# Acetylsalicylic acid

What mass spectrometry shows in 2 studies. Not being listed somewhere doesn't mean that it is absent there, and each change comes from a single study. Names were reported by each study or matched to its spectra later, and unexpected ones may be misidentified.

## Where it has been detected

* intestinal lumen (Homo sapiens) | 1 study
* stool (Homo sapiens) | 1 study
* urine (Homo sapiens) | 1 study